## STAU1 knockdown in human RD embryonal rhabdomyosarcoma cells [1-201 of 1006]

Staufen1 (STAU1) is a double-stranded RNA-binding protein that controls mRNA transport, translation and decay, including through Staufen-mediated mRNA decay. It is highly expressed in rhabdomyosarcoma and is linked to the failure of these tumour cells to differentiate. RD cells were depleted of STAU1 using a mixture of three lentiviral shRNAs and compared with control cells after 72 hours of culture.

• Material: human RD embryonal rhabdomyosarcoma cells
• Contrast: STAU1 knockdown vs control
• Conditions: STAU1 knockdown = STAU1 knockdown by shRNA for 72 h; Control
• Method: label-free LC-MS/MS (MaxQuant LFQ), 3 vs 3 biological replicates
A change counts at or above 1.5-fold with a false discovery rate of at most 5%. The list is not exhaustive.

Of 4918 proteins tested, 493 were higher and 513 lower in “STAU1 knockdown” than in “Control”.

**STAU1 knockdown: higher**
{"Symbol": "ACTN2", "Name": "Alpha-actinin-2", "Factor": "35x", "Replicates agreeing": "3/3"}
{"Symbol": "MYH3", "Name": "Myosin-3", "Factor": "19x", "Replicates agreeing": "3/3"}
{"Symbol": "COL15A1", "Name": "Collagen alpha-1(XV) chain", "Factor": "19x", "Replicates agreeing": "3/3"}
{"Symbol": "COL5A1", "Name": "Collagen alpha-1(V) chain", "Factor": "16x", "Replicates agreeing": "3/3"}
{"Symbol": "SEPTIN10", "Name": "Septin-10", "Factor": "11x", "Replicates agreeing": "3/3"}
{"Symbol": "RBP1", "Name": "Retinol-binding protein 1", "Factor": "10x", "Replicates agreeing": "3/3"}
{"Symbol": "CCDC43", "Name": "Coiled-coil domain-containing protein 43", "Factor": "9.4x", "Replicates agreeing": "3/3"}
{"Symbol": "GPM6B", "Name": "Neuronal membrane glycoprotein M6-b", "Factor": "9.1x", "Replicates agreeing": "3/3"}
{"Symbol": "CSPG4", "Name": "Chondroitin sulfate proteoglycan 4", "Factor": "8.8x", "Replicates agreeing": "3/3"}
{"Symbol": "TK1", "Name": "Thymidine kinase, cytosolic", "Factor": "8x", "Replicates agreeing": "3/3"}
{"Symbol": "KIFC1", "Name": "Kinesin-like protein KIFC1", "Factor": "6.9x", "Replicates agreeing": "3/3"}
{"Symbol": "PEG10", "Name": "Retrotransposon-derived protein PEG10", "Factor": "6.4x", "Replicates agreeing": "3/3"}
{"Symbol": "TTC5", "Name": "Tetratricopeptide repeat protein 5", "Factor": "5.6x", "Replicates agreeing": "3/3"}
{"Symbol": "DNAAF5", "Name": "Dynein axonemal assembly factor 5", "Factor": "5.3x", "Replicates agreeing": "3/3"}
{"Symbol": "ITGA7", "Name": "Integrin alpha-7", "Factor": "5.2x", "Replicates agreeing": "3/3"}
{"Symbol": "HIP1", "Name": "Huntingtin-interacting protein 1", "Factor": "5.2x", "Replicates agreeing": "3/3"}
{"Symbol": "HSPA14", "Name": "Heat shock 70 kDa protein 14", "Factor": "5.2x", "Replicates agreeing": "3/3"}
{"Symbol": "COL1A1", "Name": "Collagen alpha-1(I) chain", "Factor": "5.1x", "Replicates agreeing": "3/3"}
{"Symbol": "SHMT1", "Name": "Serine hydroxymethyltransferase, cytosolic", "Factor": "5x", "Replicates agreeing": "3/3"}
{"Symbol": "PAK1", "Name": "Serine/threonine-protein kinase PAK 1", "Factor": "4.8x", "Replicates agreeing": "3/3"}
{"Symbol": "ENO3", "Name": "Beta-enolase", "Factor": "4.7x", "Replicates agreeing": "3/3"}
{"Symbol": "TLN2", "Name": "Talin-2", "Factor": "4.7x", "Replicates agreeing": "3/3"}
{"Symbol": "PPME1", "Name": "Protein phosphatase methylesterase 1", "Factor": "4.5x", "Replicates agreeing": "3/3"}
{"Symbol": "H6PD", "Name": "GDH/6PGL endoplasmic bifunctional protein", "Factor": "4.4x", "Replicates agreeing": "3/3"}
{"Symbol": "GATM", "Name": "Glycine amidinotransferase, mitochondrial", "Factor": "4.4x", "Replicates agreeing": "3/3"}
{"Symbol": "COL6A2", "Name": "Collagen alpha-2(VI) chain", "Factor": "4.2x", "Replicates agreeing": "3/3"}
{"Symbol": "FDXR", "Name": "NADPH:adrenodoxin oxidoreductase, mitochondrial", "Factor": "4.2x", "Replicates agreeing": "3/3"}
{"Symbol": "NUSAP1", "Name": "Nucleolar and spindle-associated protein 1", "Factor": "4.1x", "Replicates agreeing": "3/3"}
{"Symbol": "GIT2", "Name": "ARF GTPase-activating protein GIT2", "Factor": "4.1x", "Replicates agreeing": "3/3"}
{"Symbol": "COL12A1", "Name": "Collagen alpha-1(XII) chain", "Factor": "4x", "Replicates agreeing": "3/3"}
{"Symbol": "FABP3", "Name": "Fatty acid-binding protein, heart", "Factor": "3.9x", "Replicates agreeing": "3/3"}
{"Symbol": "PECR", "Name": "Peroxisomal trans-2-enoyl-CoA reductase", "Factor": "3.9x", "Replicates agreeing": "3/3"}
{"Symbol": "GSTM2", "Name": "Glutathione S-transferase Mu 2", "Factor": "3.9x", "Replicates agreeing": "3/3"}
{"Symbol": "RRM2", "Name": "Ribonucleoside-diphosphate reductase subunit M2", "Factor": "3.8x", "Replicates agreeing": "3/3"}
{"Symbol": "CLIP2", "Name": "CAP-Gly domain-containing linker protein 2", "Factor": "3.8x", "Replicates agreeing": "3/3"}
{"Symbol": "PLAUR", "Name": "Urokinase plasminogen activator surface receptor", "Factor": "3.8x", "Replicates agreeing": "2/2"}
{"Symbol": "GNAI1", "Name": "Guanine nucleotide-binding protein G(i) subunit alpha-1", "Factor": "3.7x", "Replicates agreeing": "3/3"}
{"Symbol": "ARMCX2", "Name": "Armadillo repeat-containing X-linked protein 2", "Factor": "3.7x", "Replicates agreeing": "3/3"}
{"Symbol": "EPB41L3", "Name": "Band 4.1-like protein 3", "Factor": "3.7x", "Replicates agreeing": "3/3"}
{"Symbol": "S100A4", "Name": "Protein S100-A4", "Factor": "3.6x", "Replicates agreeing": "3/3"}
{"Symbol": "HSPB1", "Name": "Heat shock protein beta-1", "Factor": "3.6x", "Replicates agreeing": "3/3"}
{"Symbol": "COL3A1", "Name": "Collagen alpha-1(III) chain", "Factor": "3.5x", "Replicates agreeing": "3/3"}
{"Symbol": "UBR7", "Name": "Putative E3 ubiquitin-protein ligase UBR7", "Factor": "3.4x", "Replicates agreeing": "3/3"}
{"Symbol": "BLVRA", "Name": "Biliverdin reductase A", "Factor": "3.4x", "Replicates agreeing": "3/3"}
{"Symbol": "NUDCD3", "Name": "NudC domain-containing protein 3", "Factor": "3.4x", "Replicates agreeing": "3/3"}
{"Symbol": "NUP210", "Name": "Nuclear pore membrane glycoprotein 210", "Factor": "3.4x", "Replicates agreeing": "3/3"}
{"Symbol": "BIN1", "Name": "Myc box-dependent-interacting protein 1", "Factor": "3.4x", "Replicates agreeing": "3/3"}
{"Symbol": "COL18A1", "Name": "Collagen alpha-1(XVIII) chain", "Factor": "3.3x", "Replicates agreeing": "3/3"}
{"Symbol": "MSTN", "Name": "Growth/differentiation factor 8", "Factor": "3.3x", "Replicates agreeing": "3/3"}
{"Symbol": "HTATSF1", "Name": "17S U2 SnRNP complex component HTATSF1", "Factor": "3.3x", "Replicates agreeing": "3/3"}
{"Symbol": "TYMS", "Name": "Thymidylate synthase", "Factor": "3.3x", "Replicates agreeing": "3/3"}
{"Symbol": "CLASP1", "Name": "CLIP-associating protein 1", "Factor": "3.2x", "Replicates agreeing": "3/3"}
{"Symbol": "GNE", "Name": "Bifunctional UDP-N-acetylglucosamine 2-epimerase/N-acetylmannosamine kinase", "Factor": "3.2x", "Replicates agreeing": "3/3"}
{"Symbol": "CTSC", "Name": "Dipeptidyl peptidase 1", "Factor": "3.2x", "Replicates agreeing": "3/3"}
{"Symbol": "CHMP3", "Name": "Charged multivesicular body protein 3", "Factor": "3.2x", "Replicates agreeing": "3/3"}
{"Symbol": "INF2", "Name": "Inverted formin-2", "Factor": "3.2x", "Replicates agreeing": "3/3"}
{"Symbol": "TGFBI", "Name": "Transforming growth factor-beta-induced protein ig-h3", "Factor": "3.2x", "Replicates agreeing": "2/2"}
{"Symbol": "ARMCX1", "Name": "Armadillo repeat-containing X-linked protein 1", "Factor": "3.2x", "Replicates agreeing": "3/3"}
{"Symbol": "NUDT5", "Name": "ADP-sugar pyrophosphatase", "Factor": "3.2x", "Replicates agreeing": "3/3"}
{"Symbol": "KIF13B", "Name": "Kinesin-like protein KIF13B", "Factor": "3.2x", "Replicates agreeing": "3/3"}
{"Symbol": "ANLN", "Name": "Anillin", "Factor": "3.1x", "Replicates agreeing": "3/3"}
{"Symbol": "MTARC2", "Name": "Mitochondrial amidoxime reducing component 2", "Factor": "3.1x", "Replicates agreeing": "3/3"}
{"Symbol": "DHTKD1", "Name": "2-oxoadipate dehydrogenase complex component E1", "Factor": "3.1x", "Replicates agreeing": "3/3"}
{"Symbol": "SYNPO2", "Name": "Synaptopodin-2", "Factor": "3.1x", "Replicates agreeing": "3/3"}
{"Symbol": "MRM2", "Name": "rRNA methyltransferase 2, mitochondrial", "Factor": "3.1x", "Replicates agreeing": "3/3"}
{"Symbol": "ROCK2", "Name": "Rho-associated protein kinase 2", "Factor": "3.1x", "Replicates agreeing": "3/3"}
{"Symbol": "DNAJC2", "Name": "DnaJ homolog subfamily C member 2", "Factor": "3.1x", "Replicates agreeing": "3/3"}
{"Symbol": "TP53I3", "Name": "Quinone oxidoreductase PIG3", "Factor": "3.1x", "Replicates agreeing": "3/3"}
{"Symbol": "MAGEA9", "Name": "Melanoma-associated antigen 9", "Factor": "3x", "Replicates agreeing": "3/3"}
{"Symbol": "POLA1", "Name": "DNA polymerase alpha catalytic subunit", "Factor": "3x", "Replicates agreeing": "3/3"}
{"Symbol": "TCAF1", "Name": "TRPM8 channel-associated factor 1", "Factor": "3x", "Replicates agreeing": "3/3"}
{"Symbol": "CDCA7", "Name": "Cell division cycle-associated protein 7", "Factor": "3x", "Replicates agreeing": "3/3"}
{"Symbol": "OLFML2A", "Name": "Olfactomedin-like protein 2A", "Factor": "3x", "Replicates agreeing": "3/3"}
{"Symbol": "RNASEH2C", "Name": "Ribonuclease H2 subunit C", "Factor": "2.9x", "Replicates agreeing": "3/3"}
{"Symbol": "CYRIB", "Name": "CYFIP-related Rac1 interactor B", "Factor": "2.9x", "Replicates agreeing": "3/3"}
{"Symbol": "LRRC40", "Name": "Leucine-rich repeat-containing protein 40", "Factor": "2.9x", "Replicates agreeing": "3/3"}
{"Symbol": "IDH2", "Name": "Isocitrate dehydrogenase [NADP], mitochondrial", "Factor": "2.9x", "Replicates agreeing": "3/3"}
{"Symbol": "RAF1", "Name": "RAF proto-oncogene serine/threonine-protein kinase", "Factor": "2.8x", "Replicates agreeing": "3/3"}
{"Symbol": "INPP1", "Name": "Inositol polyphosphate 1-phosphatase", "Factor": "2.8x", "Replicates agreeing": "3/3"}
{"Symbol": "GPSM2", "Name": "G-protein-signaling modulator 2", "Factor": "2.8x", "Replicates agreeing": "3/3"}
{"Symbol": "CBS", "Name": "Cystathionine beta-synthase", "Factor": "2.8x", "Replicates agreeing": "3/3"}
{"Symbol": "DLGAP5", "Name": "Disks large-associated protein 5", "Factor": "2.8x", "Replicates agreeing": "3/3"}
{"Symbol": "ALDH6A1", "Name": "Methylmalonate-semialdehyde/malonate-semialdehyde dehydrogenase [acylating], mitochondrial", "Factor": "2.8x", "Replicates agreeing": "3/3"}
{"Symbol": "GGCT", "Name": "Gamma-glutamylcyclotransferase", "Factor": "2.7x", "Replicates agreeing": "3/3"}
{"Symbol": "FERMT2", "Name": "Fermitin family homolog 2", "Factor": "2.7x", "Replicates agreeing": "3/3"}
{"Symbol": "LZIC", "Name": "Protein LZIC", "Factor": "2.7x", "Replicates agreeing": "3/3"}
{"Symbol": "NDC80", "Name": "Kinetochore protein NDC80 homolog", "Factor": "2.7x", "Replicates agreeing": "3/3"}
{"Symbol": "PRKD1", "Name": "Serine/threonine-protein kinase D1", "Factor": "2.7x", "Replicates agreeing": "3/3"}
{"Symbol": "IAH1", "Name": "Isoamyl acetate-hydrolyzing esterase 1 homolog", "Factor": "2.7x", "Replicates agreeing": "3/3"}
{"Symbol": "CBX2", "Name": "Chromobox protein homolog 2", "Factor": "2.7x", "Replicates agreeing": "3/3"}
{"Symbol": "CD9", "Name": "CD9 antigen", "Factor": "2.6x", "Replicates agreeing": "3/3"}
{"Symbol": "KIF2C", "Name": "Kinesin-like protein KIF2C", "Factor": "2.6x", "Replicates agreeing": "3/3"}

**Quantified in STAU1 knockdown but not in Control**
{"Gene": "MYL4", "Description": "Myosin light chain 4", "Replicates detected": "3/3"}
{"Gene": "ECHDC3", "Description": "Enoyl-CoA hydratase domain-containing protein 3, mitochondrial", "Replicates detected": "3/3"}
{"Gene": "RAD51", "Description": "DNA repair protein RAD51 homolog 1", "Replicates detected": "3/3"}
{"Gene": "MYL11", "Description": "Myosin regulatory light chain 11", "Replicates detected": "3/3"}
{"Gene": "CCNK", "Description": "Cyclin-K", "Replicates detected": "3/3"}
{"Gene": "CDS2", "Description": "Phosphatidate cytidylyltransferase 2", "Replicates detected": "3/3"}
{"Gene": "CPQ", "Description": "Carboxypeptidase Q", "Replicates detected": "3/3"}

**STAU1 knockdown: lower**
{"Gene": "H1-5", "Description": "Histone H1.5", "Factor": "330x", "Replicates agreeing": "3/3"}
{"Gene": "TNFRSF8", "Description": "Tumor necrosis factor receptor superfamily member 8", "Factor": "43x", "Replicates agreeing": "3/3"}
{"Gene": "DSP", "Description": "Desmoplakin", "Factor": "35x", "Replicates agreeing": "3/3"}
{"Gene": "PLAU", "Description": "Urokinase-type plasminogen activator", "Factor": "24x", "Replicates agreeing": "3/3"}
{"Gene": "P3H2", "Description": "Prolyl 3-hydroxylase 2", "Factor": "17x", "Replicates agreeing": "2/2"}
{"Gene": "CXorf49", "Description": "Uncharacterized protein CXorf49", "Factor": "17x", "Replicates agreeing": "3/3"}
{"Gene": "PLAT", "Description": "Tissue-type plasminogen activator", "Factor": "14x", "Replicates agreeing": "3/3"}
{"Gene": "OASL", "Description": "2'-5'-oligoadenylate synthase-like protein", "Factor": "14x", "Replicates agreeing": "3/3"}
{"Gene": "PCDH7", "Description": "Protocadherin-7", "Factor": "12x", "Replicates agreeing": "3/3"}
{"Gene": "HERC5", "Description": "E3 ISG15--protein ligase HERC5", "Factor": "10x", "Replicates agreeing": "3/3"}
{"Gene": "ALCAM", "Description": "CD166 antigen", "Factor": "9.3x", "Replicates agreeing": "2/2"}
{"Gene": "SLC38A4", "Description": "Sodium-coupled neutral amino acid transporter 4", "Factor": "9.2x", "Replicates agreeing": "3/3"}
{"Gene": "HIP1R", "Description": "Huntingtin-interacting protein 1-related protein", "Factor": "8.8x", "Replicates agreeing": "3/3"}
{"Gene": "MLIP", "Description": "Muscular LMNA-interacting protein", "Factor": "8.3x", "Replicates agreeing": "3/3"}
{"Gene": "TLL2", "Description": "Tolloid-like protein 2", "Factor": "8.3x", "Replicates agreeing": "3/3"}
{"Gene": "HSPA4L", "Description": "Heat shock 70 kDa protein 4L", "Factor": "8.2x", "Replicates agreeing": "3/3"}
{"Gene": "MTG2", "Description": "Mitochondrial ribosome-associated GTPase 2", "Factor": "7.3x", "Replicates agreeing": "3/3"}
{"Gene": "LIN28B", "Description": "Protein lin-28 homolog B", "Factor": "7x", "Replicates agreeing": "3/3"}
{"Gene": "NFXL1", "Description": "NF-X1-type zinc finger protein NFXL1", "Factor": "6.5x", "Replicates agreeing": "3/3"}
{"Gene": "SORCS2", "Description": "VPS10 domain-containing receptor SorCS2", "Factor": "6.2x", "Replicates agreeing": "3/3"}
{"Gene": "SULF1", "Description": "Extracellular sulfatase Sulf-1", "Factor": "6x", "Replicates agreeing": "3/3"}
{"Gene": "AKAP12", "Description": "A-kinase anchor protein 12", "Factor": "5.6x", "Replicates agreeing": "2/2"}
{"Gene": "CLU", "Description": "Clusterin", "Factor": "5.4x", "Replicates agreeing": "3/3"}
{"Gene": "CGAS", "Description": "Cyclic GMP-AMP synthase", "Factor": "5.3x", "Replicates agreeing": "3/3"}
{"Gene": "RTN1", "Description": "Reticulon-1", "Factor": "5x", "Replicates agreeing": "3/3"}
{"Gene": "OAS3", "Description": "2'-5'-oligoadenylate synthase 3", "Factor": "4.8x", "Replicates agreeing": "3/3"}
{"Gene": "ISYNA1", "Description": "Inositol-3-phosphate synthase 1", "Factor": "4.6x", "Replicates agreeing": "3/3"}
{"Gene": "CLIP1", "Description": "CAP-Gly domain-containing linker protein 1", "Factor": "4.5x", "Replicates agreeing": "3/3"}
{"Gene": "LOXL4", "Description": "Lysyl oxidase homolog 4", "Factor": "4.4x", "Replicates agreeing": "2/2"}
{"Gene": "TNC", "Description": "Tenascin", "Factor": "4.4x", "Replicates agreeing": "3/3"}
{"Gene": "FGD4", "Description": "FYVE, RhoGEF and PH domain-containing protein 4", "Factor": "4.3x", "Replicates agreeing": "3/3"}
{"Gene": "AFDN", "Description": "Afadin", "Factor": "4.2x", "Replicates agreeing": "3/3"}
{"Gene": "HMGA2", "Description": "High mobility group protein HMGI-C", "Factor": "4.2x", "Replicates agreeing": "3/3"}
{"Gene": "STAU1", "Description": "Double-stranded RNA-binding protein Staufen homolog 1", "Factor": "4.2x", "Replicates agreeing": "3/3"}
{"Gene": "ABHD12", "Description": "Lysophosphatidylserine lipase ABHD12", "Factor": "4.1x", "Replicates agreeing": "3/3"}
{"Gene": "BGN", "Description": "Biglycan", "Factor": "4x", "Replicates agreeing": "3/3"}
{"Gene": "MTG1", "Description": "Mitochondrial ribosome-associated GTPase 1", "Factor": "4x", "Replicates agreeing": "3/3"}
{"Gene": "MACROH2A2", "Description": "Core histone macro-H2A.2", "Factor": "4x", "Replicates agreeing": "3/3"}
{"Gene": "STOM", "Description": "Stomatin", "Factor": "4x", "Replicates agreeing": "3/3"}
{"Gene": "H1-1", "Description": "Histone H1.1", "Factor": "4x", "Replicates agreeing": "3/3"}
{"Gene": "IFIT3", "Description": "Interferon-induced protein with tetratricopeptide repeats 3", "Factor": "3.9x", "Replicates agreeing": "3/3"}
{"Gene": "ENDOD1", "Description": "Endonuclease domain-containing 1 protein", "Factor": "3.9x", "Replicates agreeing": "3/3"}
{"Gene": "GCAT", "Description": "2-amino-3-ketobutyrate coenzyme A ligase, mitochondrial", "Factor": "3.9x", "Replicates agreeing": "3/3"}
{"Gene": "TAPBP", "Description": "Tapasin", "Factor": "3.8x", "Replicates agreeing": "3/3"}
{"Gene": "COL4A2", "Description": "Collagen alpha-2(IV) chain", "Factor": "3.8x", "Replicates agreeing": "3/3"}
{"Gene": "BCHE", "Description": "Cholinesterase", "Factor": "3.7x", "Replicates agreeing": "3/3"}
{"Gene": "GHITM", "Description": "Growth hormone-inducible transmembrane protein", "Factor": "3.6x", "Replicates agreeing": "3/3"}
{"Gene": "GLT8D1", "Description": "Glycosyltransferase 8 domain-containing protein 1", "Factor": "3.5x", "Replicates agreeing": "3/3"}
{"Gene": "CDK5RAP1", "Description": "Mitochondrial tRNA methylthiotransferase CDK5RAP1", "Factor": "3.5x", "Replicates agreeing": "3/3"}
{"Gene": "OS9", "Description": "Protein OS-9", "Factor": "3.4x", "Replicates agreeing": "3/3"}
{"Gene": "ST8SIA4", "Description": "CMP-N-acetylneuraminate-poly-alpha-2,8-sialyltransferase", "Factor": "3.4x", "Replicates agreeing": "2/2"}
{"Gene": "GPATCH4", "Description": "G patch domain-containing protein 4", "Factor": "3.4x", "Replicates agreeing": "3/3"}
{"Gene": "CRABP2", "Description": "Cellular retinoic acid-binding protein 2", "Factor": "3.3x", "Replicates agreeing": "3/3"}
{"Gene": "CDH2", "Description": "Cadherin-2", "Factor": "3.2x", "Replicates agreeing": "3/3"}
{"Gene": "ITPRIP", "Description": "Inositol 1,4,5-trisphosphate receptor-interacting protein", "Factor": "3.2x", "Replicates agreeing": "3/3"}
{"Gene": "LGALS3BP", "Description": "Galectin-3-binding protein", "Factor": "3.2x", "Replicates agreeing": "3/3"}
{"Gene": "MINPP1", "Description": "Multiple inositol polyphosphate phosphatase 1", "Factor": "3.2x", "Replicates agreeing": "3/3"}
{"Gene": "NDUFA12", "Description": "NADH dehydrogenase [ubiquinone] 1 alpha subcomplex subunit 12", "Factor": "3.2x", "Replicates agreeing": "3/3"}
{"Gene": "HMGA1", "Description": "High mobility group protein HMG-I/HMG-Y", "Factor": "3.2x", "Replicates agreeing": "3/3"}
{"Gene": "DYSF", "Description": "Dysferlin", "Factor": "3.1x", "Replicates agreeing": "3/3"}
{"Gene": "LDLR", "Description": "Low-density lipoprotein receptor", "Factor": "3.1x", "Replicates agreeing": "3/3"}
{"Gene": "GNG2", "Description": "Guanine nucleotide-binding protein G(I)/G(S)/G(O) subunit gamma-2", "Factor": "3.1x", "Replicates agreeing": "3/3"}
{"Gene": "PCDHGC3", "Description": "Protocadherin gamma-C3", "Factor": "3.1x", "Replicates agreeing": "3/3"}
{"Gene": "DOLK", "Description": "Dolichol kinase", "Factor": "3.1x", "Replicates agreeing": "2/2"}
{"Gene": "PDP1", "Description": "[Pyruvate dehydrogenase [acetyl-transferring]]-phosphatase 1, mitochondrial", "Factor": "3x", "Replicates agreeing": "3/3"}
{"Gene": "NT5E", "Description": "5'-nucleotidase", "Factor": "3x", "Replicates agreeing": "3/3"}
{"Gene": "HACL1", "Description": "2-hydroxyacyl-CoA lyase 1", "Factor": "3x", "Replicates agreeing": "3/3"}
{"Gene": "STC2", "Description": "Stanniocalcin-2", "Factor": "3x", "Replicates agreeing": "3/3"}
{"Gene": "GNB4", "Description": "Guanine nucleotide-binding protein subunit beta-4", "Factor": "3x", "Replicates agreeing": "3/3"}
{"Gene": "PDPR", "Description": "Pyruvate dehydrogenase phosphatase regulatory subunit, mitochondrial", "Factor": "3x", "Replicates agreeing": "3/3"}
{"Gene": "PAM", "Description": "Peptidyl-glycine alpha-amidating monooxygenase", "Factor": "3x", "Replicates agreeing": "2/2"}
{"Gene": "IFIT1", "Description": "Antiviral innate immune response effector IFIT1", "Factor": "3x", "Replicates agreeing": "3/3"}
{"Gene": "SCARB1", "Description": "Scavenger receptor class B member 1", "Factor": "3x", "Replicates agreeing": "3/3"}
{"Gene": "MME", "Description": "Neprilysin", "Factor": "2.9x", "Replicates agreeing": "3/3"}
{"Gene": "CHCHD6", "Description": "MICOS complex subunit MIC25", "Factor": "2.9x", "Replicates agreeing": "3/3"}
{"Gene": "ALDH2", "Description": "Aldehyde dehydrogenase, mitochondrial", "Factor": "2.9x", "Replicates agreeing": "3/3"}
{"Gene": "SLC2A3/SLC2A14", "Description": "Solute carrier family 2, facilitated glucose transporter member 3", "Factor": "2.9x", "Replicates agreeing": "3/3"}
{"Gene": "MAP2", "Description": "Microtubule-associated protein 2", "Factor": "2.9x", "Replicates agreeing": "3/3"}
{"Gene": "CPM", "Description": "Carboxypeptidase M", "Factor": "2.9x", "Replicates agreeing": "2/2"}
{"Gene": "IFIT2", "Description": "Interferon-induced protein with tetratricopeptide repeats 2", "Factor": "2.8x", "Replicates agreeing": "3/3"}
{"Gene": "RARS2", "Description": "Probable arginine--tRNA ligase, mitochondrial", "Factor": "2.8x", "Replicates agreeing": "3/3"}
{"Gene": "MTERF4", "Description": "Transcription termination factor 4, mitochondrial", "Factor": "2.8x", "Replicates agreeing": "3/3"}
{"Gene": "LRRTM3", "Description": "Leucine-rich repeat transmembrane neuronal protein 3", "Factor": "2.8x", "Replicates agreeing": "3/3"}
{"Gene": "ZBTB8OS", "Description": "Protein archease", "Factor": "2.8x", "Replicates agreeing": "3/3"}
{"Gene": "PSMB9", "Description": "Proteasome subunit beta type-9", "Factor": "2.8x", "Replicates agreeing": "2/2"}
{"Gene": "HMGN5", "Description": "High mobility group nucleosome-binding domain-containing protein 5", "Factor": "2.7x", "Replicates agreeing": "2/2"}
{"Gene": "POLRMT", "Description": "DNA-directed RNA polymerase, mitochondrial", "Factor": "2.7x", "Replicates agreeing": "3/3"}
{"Gene": "FZD7", "Description": "Frizzled-7", "Factor": "2.7x", "Replicates agreeing": "3/3"}
{"Gene": "PLD3", "Description": "5'-3' exonuclease PLD3", "Factor": "2.7x", "Replicates agreeing": "3/3"}
{"Gene": "PROCR", "Description": "Endothelial protein C receptor", "Factor": "2.7x", "Replicates agreeing": "3/3"}
{"Gene": "HLA-A", "Description": "HLA class I histocompatibility antigen, A alpha chain", "Factor": "2.7x", "Replicates agreeing": "3/3"}
{"Gene": "GJA1", "Description": "Gap junction alpha-1 protein", "Factor": "2.7x", "Replicates agreeing": "3/3"}
{"Gene": "SNTB1", "Description": "Beta-1-syntrophin", "Factor": "2.7x", "Replicates agreeing": "3/3"}

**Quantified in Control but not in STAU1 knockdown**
{"Gene": "FAM241A", "Protein name": "Uncharacterized protein FAM241A", "Replicates detected": "3/3"}
{"Gene": "TPMT", "Protein name": "Thiopurine S-methyltransferase", "Replicates detected": "3/3"}
{"Gene": "CADM1", "Protein name": "Cell adhesion molecule 1", "Replicates detected": "3/3"}
{"Gene": "STING1", "Protein name": "Stimulator of interferon genes protein", "Replicates detected": "3/3"}
{"Gene": "GLDC", "Protein name": "Glycine dehydrogenase (decarboxylating), mitochondrial", "Replicates detected": "3/3"}
{"Gene": "ATP1A3", "Protein name": "Sodium/potassium-transporting ATPase subunit alpha-3", "Replicates detected": "3/3"}
{"Gene": "CRYBG1", "Protein name": "Beta/gamma crystallin domain-containing protein 1", "Replicates detected": "3/3"}
{"Gene": "HLA-B", "Protein name": "HLA class I histocompatibility antigen, B alpha chain", "Replicates detected": "3/3"}
{"Gene": "GALNT4", "Protein name": "Polypeptide N-acetylgalactosaminyltransferase 4", "Replicates detected": "3/3"}

Several skeletal muscle proteins are higher after knockdown, including alpha-actinin-2, embryonic myosin MYH3, the myosin light chains MYL4 and MYL11 (not detected in controls), beta-enolase and integrin alpha-7, which suggests a shift toward myogenic differentiation. Innate immune and interferon-stimulated proteins such as OASL, OAS3, HERC5 and cGAS are lower, and STING1 was not detected in knockdown cells. Some changes could reflect off-target shRNA effects or lentiviral transduction.